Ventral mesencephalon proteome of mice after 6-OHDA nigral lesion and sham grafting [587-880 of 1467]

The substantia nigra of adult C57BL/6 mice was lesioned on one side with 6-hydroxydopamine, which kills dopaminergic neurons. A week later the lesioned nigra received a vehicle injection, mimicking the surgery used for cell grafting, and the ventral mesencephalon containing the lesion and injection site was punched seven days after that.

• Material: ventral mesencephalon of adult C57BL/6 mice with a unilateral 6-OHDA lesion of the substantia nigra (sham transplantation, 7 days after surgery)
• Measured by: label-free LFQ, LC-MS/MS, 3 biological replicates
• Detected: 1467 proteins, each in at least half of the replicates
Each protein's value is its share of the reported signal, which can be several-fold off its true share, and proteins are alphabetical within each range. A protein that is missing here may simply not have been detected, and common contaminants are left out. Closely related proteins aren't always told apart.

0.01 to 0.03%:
• Actn4 – Alpha-actinin-4
• Actr1a – Alpha-centractin
• Acyp1 – Acylphosphatase-1
• Adam23 – Disintegrin and metalloproteinase domain-containing protein 23
• Add3 – Gamma-adducin
• Adk – Adenosine kinase
• Anp32a – Acidic leucine-rich nuclear phosphoprotein 32 family member A
• Apoa1 – Apolipoprotein A-I
• Apoo – MICOS complex subunit Mic26
• Arhgap1 – Rho GTPase-activating protein 1
• Arpc3 – Actin-related protein 2/3 complex subunit 3
• Ass1 – Argininosuccinate synthase
• Atic – Bifunctional purine biosynthesis protein ATIC
• Atp5mk – ATP synthase F(0) complex subunit k, mitochondrial
• Atp6v1f – V-type proton ATPase subunit F
• Atp8a1 – Phospholipid-transporting ATPase IA
• Auh – Methylglutaconyl-CoA hydratase, mitochondrial
• Baiap2 – BAR/IMD domain-containing adapter protein 2
• Blvra – Biliverdin reductase A
• Cacna2d1 – Voltage-dependent calcium channel subunit alpha-2/delta-1
• Cadm1 – Cell adhesion molecule 1
• Cadm2 – Cell adhesion molecule 2
• Camk2d – Calcium/calmodulin-dependent protein kinase type II subunit delta
• Cap2 – Adenylyl cyclase-associated protein 2
• Capn2 – Calpain-2 catalytic subunit
• Cd47 – Leukocyte surface antigen CD47
• Cd82 – CD82 antigen
• Cdk5 – Cyclin-dependent kinase 5
• Cds2 – Phosphatidate cytidylyltransferase 2
• Cldn11 – Claudin-11
• Cmpk1 – UMP-CMP kinase
• Cops4 – COP9 signalosome complex subunit 4
• Cops6 – COP9 signalosome complex subunit 6
• Cops7a – COP9 signalosome complex subunit 7a
• Cpne6 – Copine-6
• Crip2 – Cysteine-rich protein 2
• Cryab – Alpha-crystallin B chain
• Ctnnb1 – Catenin beta-1
• Cyb5r3 – NADH-cytochrome b5 reductase 3
• Dars1 – Aspartate--tRNA ligase, cytoplasmic
• Dbn1 – Drebrin
• Ddx39b – Spliceosome RNA helicase Ddx39b
• Ddx5 – Probable ATP-dependent RNA helicase DDX5
• Dhx9 – ATP-dependent RNA helicase A
• Dlg2 – Disks large homolog 2
• Dpysl4 – Dihydropyrimidinase-related protein 4
• Dtd1 – D-aminoacyl-tRNA deacylase 1
• Dync1li1 – Cytoplasmic dynein 1 light intermediate chain 1
• Dynll1 – Dynein light chain 1, cytoplasmic
• Echs1 – Enoyl-CoA hydratase, mitochondrial
• Eci1 – Enoyl-CoA delta isomerase 1, mitochondrial
• Eif4a2 – Eukaryotic initiation factor 4A-II
• Elob – Elongin-B
• Epn1 – Epsin-1
• Fis1 – Mitochondrial fission 1 protein
• Flot2 – Flotillin-2
• Gdap1 – Ganglioside-induced differentiation-associated protein 1
• Gmfb – Glia maturation factor beta
• Gna13 – Guanine nucleotide-binding protein subunit alpha-13
• Gnas – Guanine nucleotide-binding protein G(s) subunit alpha isoforms short
• Gnb5 – Guanine nucleotide-binding protein subunit beta-5
• Gng3 – Guanine nucleotide-binding protein G(I)/G(S)/G(O) subunit gamma-3
• Gng4 – Guanine nucleotide-binding protein G(I)/G(S)/G(O) subunit gamma-4
• Gng7 – Guanine nucleotide-binding protein G(I)/G(S)/G(O) subunit gamma-7
• Gpd1 – Glycerol-3-phosphate dehydrogenase [NAD(+)], cytoplasmic
• Grhpr – Glyoxylate reductase/hydroxypyruvate reductase
• Gsn – Gelsolin
• Gsta4 – Glutathione S-transferase A4
• H1-2/H1-3 – Histone H1.2
• Hepacam – Hepatic and glial cell adhesion molecule
• Hibadh – 3-hydroxyisobutyrate dehydrogenase, mitochondrial
• Hnrnpa1 – Heterogeneous nuclear ribonucleoprotein A1
• Hnrnpl – Heterogeneous nuclear ribonucleoprotein L
• Hpcal1 – Hippocalcin-like protein 1
• Hsd17b10 – 3-hydroxyacyl-CoA dehydrogenase type-2
• Hyou1 – Hypoxia up-regulated protein 1
• Iars2 – Isoleucine--tRNA ligase, mitochondrial
• Idh1 – Isocitrate dehydrogenase [NADP] cytoplasmic
• Impact – Protein IMPACT
• Ipo5 – Importin-5
• Kcna2 – Potassium voltage-gated channel subfamily A member 2
• Kif21a – Kinesin-like protein KIF21A
• L1cam – Neural cell adhesion molecule L1
• Lancl1 – Glutathione S-transferase LANCL1
• Lasp1 – LIM and SH3 domain protein 1
• Lgalsl – Galectin-related protein
• Lmna – Prelamin-A/C
• Lonp1 – Lon protease homolog, mitochondrial
• Lxn – Latexin
• Macf1 – Microtubule-actin cross-linking factor 1, isoforms 1/2/3/4
• Macroh2a1 – Core histone macro-H2A.1
• Maoa – Amine oxidase [flavin-containing] A
• Mapre2 – Microtubule-associated protein RP/EB family member 2
• Me1 – NADP-dependent malic enzyme
• Mgst3 – Glutathione S-transferase 3, mitochondrial
• Mpc2 – Mitochondrial pyruvate carrier 2
• Msn – Moesin
• Mtnd4 – NADH-ubiquinone oxidoreductase chain 4
• Mtnd5 – NADH-ubiquinone oxidoreductase chain 5
• Mtpn – Myotrophin
• Myh9 – Myosin-9
• Myo1d – Unconventional myosin-Id
• Naxd – ATP-dependent (S)-NAD(P)H-hydrate dehydratase
• Naxe – NAD(P)H-hydrate epimerase
• Ncald – Neurocalcin-delta
• Ncam2 – Neural cell adhesion molecule 2
• Ncl – Nucleolin
• Ndrg4 – Protein NDRG4
• Ndufa5 – NADH dehydrogenase [ubiquinone] 1 alpha subcomplex subunit 5
• Ndufb5 – NADH dehydrogenase [ubiquinone] 1 beta subcomplex subunit 5, mitochondrial
• Ndufc2 – NADH dehydrogenase [ubiquinone] 1 subunit C2
• Ndufs6 – NADH dehydrogenase [ubiquinone] iron-sulfur protein 6, mitochondrial
• Necap1 – Adaptin ear-binding coat-associated protein 1
• Nf1 – Neurofibromin
• Nipsnap2 – Protein NipSnap homolog 2
• Nrcam – Neuronal cell adhesion molecule
• Oat – Ornithine aminotransferase, mitochondrial
• Ola1 – Obg-like ATPase 1
• Omg – Oligodendrocyte-myelin glycoprotein
• Osbpl1a – Oxysterol-binding protein-related protein 1
• Oxr1 – Oxidation resistance protein 1
• Pabpc1 – Polyadenylate-binding protein 1
• Pals2 – Protein PALS2
• Pcmt1 – Protein-L-isoaspartate(D-aspartate) O-methyltransferase
• Pcp4 – Calmodulin regulator protein PCP4
• Pcyox1 – Prenylcysteine oxidase 1
• Pdcd6 – Programmed cell death protein 6
• Pdcd6ip – Programmed cell death 6-interacting protein
• Pdhx – Pyruvate dehydrogenase protein X component, mitochondrial
• Pgp – Glycerol-3-phosphate phosphatase
• Phf24 – PHD finger protein 24
• Pi4ka – Phosphatidylinositol 4-kinase alpha
• Pin1 – Peptidyl-prolyl cis-trans isomerase NIMA-interacting 1
• Pip4k2b – Phosphatidylinositol 5-phosphate 4-kinase type-2 beta
• Pls3 – Plastin-3
• Ppid – Peptidyl-prolyl cis-trans isomerase D
• Prxl2a – Peroxiredoxin-like 2A
• Psd3 – PH and SEC7 domain-containing protein 3
• Psma2 – Proteasome subunit alpha type-2
• Psma4 – Proteasome subunit alpha type-4
• Psma5 – Proteasome subunit alpha type-5
• Psmb1 – Proteasome subunit beta type-1
• Ptpa – Serine/threonine-protein phosphatase 2A activator
• Pzp – Pregnancy zone protein
• Rap1a – Ras-related protein Rap-1A
• Rap2b – Ras-related protein Rap-2b
• Rcn2 – Reticulocalbin-2
• Rnh1 – Ribonuclease inhibitor
• Rph3a – Rabphilin-3A
• Rpl23 – Large ribosomal subunit protein uL14
• Rpl3 – Large ribosomal subunit protein uL3
• Rps18 – Small ribosomal subunit protein uS13
• Rps3 – Small ribosomal subunit protein uS3
• Rps3a – Small ribosomal subunit protein eS1
• Rps8 – Small ribosomal subunit protein eS8
• Samm50 – Sorting and assembly machinery component 50 homolog
• Scamp1 – Secretory carrier-associated membrane protein 1
• Scamp5 – Secretory carrier-associated membrane protein 5
• Septin2 – Septin-2
• Sfpq – Splicing factor, proline- and glutamine-rich
• Sgip1 – SH3-containing GRB2-like protein 3-interacting protein 1
• Sirpa – Tyrosine-protein phosphatase non-receptor type substrate 1
• Slc17a6 – Vesicular glutamate transporter 2
• Slc2a1 – Solute carrier family 2, facilitated glucose transporter member 1
• Slc6a17 – Sodium-dependent neutral amino acid transporter SLC6A17
• Snap47 – Synaptosomal-associated protein 47
• Spr – Sepiapterin reductase
• Tagln – Transgelin
• Tom1l2 – TOM1-like protein 2
• Tpm1 – Tropomyosin alpha-1 chain
• Tst – Thiosulfate sulfurtransferase
• Ttyh1 – Protein tweety homolog 1
• Ube2d2/Ube2d3/Ube2d2b – Ubiquitin-conjugating enzyme E2 D2
• Ube2l3 – Ubiquitin-conjugating enzyme E2 L3
• Ubqln1 – Ubiquilin-1
• Ubqln2 – Ubiquilin-2
• Ugp2 – UTP--glucose-1-phosphate uridylyltransferase
• Vamp1 – Vesicle-associated membrane protein 1
• Vapa – Vesicle-associated membrane protein-associated protein A
• Wdr7 – WD repeat-containing protein 7
• Xpo1 – Exportin-1

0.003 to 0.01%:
• Acp1 – Low molecular weight phosphotyrosine protein phosphatase
• Acsf2 – Medium-chain acyl-CoA ligase ACSF2, mitochondrial
• Adam22 – Disintegrin and metalloproteinase domain-containing protein 22
• Ahsa1 – Activator of 90 kDa heat shock protein ATPase homolog 1
• Ak3 – GTP:AMP phosphotransferase AK3, mitochondrial
• Akr1b1 – Aldo-keto reductase family 1 member B1
• Ap3b2 – AP-3 complex subunit beta-2
• Arfgap1 – ADP-ribosylation factor GTPase-activating protein 1
• Arpc5l – Actin-related protein 2/3 complex subunit 5-like protein
• Atox1 – Copper transport protein ATOX1
• Atp2b4 – Plasma membrane calcium-transporting ATPase 4
• Atxn10 – Ataxin-10
• Bphl – Serine hydrolase BPHL
• Bsg – Basigin
• Cacybp – Calcyclin-binding protein
• Camk2g – Calcium/calmodulin-dependent protein kinase type II subunit gamma
• Capns1 – Calpain small subunit 1
• Cdc37 – Hsp90 co-chaperone Cdc37
• Chchd3 – MICOS complex subunit Mic19
• Clic4 – Chloride intracellular channel protein 4
• Cops2 – COP9 signalosome complex subunit 2
• Cops3 – COP9 signalosome complex subunit 3
• Coro1b – Coronin-1B
• Coro1c – Coronin-1C
• Cox6a1 – Cytochrome c oxidase subunit 6A1, mitochondrial
• Cplx1 – Complexin-1
• Dbnl – Drebrin-like protein
• Ddx1 – ATP-dependent RNA helicase DDX1
• Diras2 – GTP-binding protein Di-Ras2
• Dlg1 – Disks large homolog 1
• Dnaja1 – DnaJ homolog subfamily A member 1
• Dnaja2 – DnaJ homolog subfamily A member 2
• Dusp3 – Dual specificity protein phosphatase 3
• Eef1d – Elongation factor 1-delta
• Eloc – Elongin-C
• Erlin2 – Erlin-2
• Ermn – Ermin
• Fam162a – Protein FAM162A
• Flna – Filamin-A
• Fus – RNA-binding protein FUS
• G6pdx – Glucose-6-phosphate 1-dehydrogenase X
• Gcsh – Glycine cleavage system H protein, mitochondrial
• Glrx3 – Glutaredoxin-3
• Gmps – GMP synthase [glutamine-hydrolyzing]
• Gpd1l – Glycerol-3-phosphate dehydrogenase 1-like protein
• Gphn – Gephyrin
• Grb2 – Growth factor receptor-bound protein 2
• Gsk3b – Glycogen synthase kinase-3 beta
• Hagh – Hydroxyacylglutathione hydrolase, mitochondrial
• Hnrnpm – Heterogeneous nuclear ribonucleoprotein M
• Inpp1 – Inositol polyphosphate 1-phosphatase
• Ipo7 – Importin-7
• Iqsec1 – IQ motif and SEC7 domain-containing protein 1
• Itpa – Inosine triphosphate pyrophosphatase
• Kif2a – Kinesin-like protein KIF2A
• Lmnb2 – Lamin-B2
• Lrpprc – Leucine-rich PPR motif-containing protein, mitochondrial
• Map4 – Microtubule-associated protein 4
• Mapre1 – Microtubule-associated protein RP/EB family member 1
• Mat2a – S-adenosylmethionine synthase isoform type-2
• Mpi – Mannose-6-phosphate isomerase
• Mtarc2 – Mitochondrial amidoxime reducing component 2
• Mtnd1 – NADH-ubiquinone oxidoreductase chain 1
• Mtx2 – Metaxin-2
• Myh11 – Myosin-11
• Nap1l4 – Nucleosome assembly protein 1-like 4
• Ndrg3 – Protein NDRG3
• Ndufa6 – NADH dehydrogenase [ubiquinone] 1 alpha subcomplex subunit 6
• Ndufa7 – NADH dehydrogenase [ubiquinone] 1 alpha subcomplex subunit 7
• Ndufb6 – NADH dehydrogenase [ubiquinone] 1 beta subcomplex subunit 6
• Nono – Non-POU domain-containing octamer-binding protein
• Paics – Bifunctional phosphoribosylaminoimidazole carboxylase/phosphoribosylaminoimidazole succinocarboxamide synthetase
• Phpt1 – 14 kDa phosphohistidine phosphatase
• Phyhip – Phytanoyl-CoA hydroxylase-interacting protein
• Ppa2 – Inorganic pyrophosphatase 2, mitochondrial
• Ppp2r5e – Serine/threonine-protein phosphatase 2A 56 kDa regulatory subunit epsilon isoform
• Ppp5c – Serine/threonine-protein phosphatase 5
• Prkce – Protein kinase C epsilon type
• Prps1/Prps2 – Ribose-phosphate pyrophosphokinase 1
• Psma1 – Proteasome subunit alpha type-1
• Psma3 – Proteasome subunit alpha type-3
• Psmb2 – Proteasome subunit beta type-2
• Psmb3 – Proteasome subunit beta type-3
• Psmb5 – Proteasome subunit beta type-5
• Psmd1 – 26S proteasome non-ATPase regulatory subunit 1
• Psmd2 – 26S proteasome non-ATPase regulatory subunit 2
• Rab18 – Ras-related protein Rab-18
• Rap1gap – Rap1 GTPase-activating protein 1
• Rgs6 – Regulator of G-protein signaling 6
• Rock2 – Rho-associated protein kinase 2
• Rpl30 – Large ribosomal subunit protein eL30
• Rps12 – Small ribosomal subunit protein eS12
• Rps17 – Small ribosomal subunit protein eS17
• Rps28 – Small ribosomal subunit protein eS28
• Rps4x – Small ribosomal subunit protein eS4
• Rps9 – Small ribosomal subunit protein uS4
• Serpina1c/Serpina1a – Alpha-1-antitrypsin 1-3
• Serpinb1a – Leukocyte elastase inhibitor A
• Slc12a2 – Solute carrier family 12 member 2
• Slc25a18 – Mitochondrial glutamate carrier 2
• Syncrip – Heterogeneous nuclear ribonucleoprotein Q
• Tardbp – TAR DNA-binding protein 43
• Timm13 – Mitochondrial import inner membrane translocase subunit Tim13
• Timm9 – Mitochondrial import inner membrane translocase subunit Tim9
• Tln1 – Talin-1
• Tollip – Toll-interacting protein
• Tomm22 – Mitochondrial import receptor subunit TOM22 homolog
• Tsn – Translin
• Tspan7 – Tetraspanin-7
• Txnl1 – Thioredoxin-like protein 1
• Txnrd1 – Thioredoxin reductase 1, cytoplasmic
• Usp9x – Ubiquitin carboxyl-terminal hydrolase 9X
• Yars1 – Tyrosine--tRNA ligase, cytoplasmic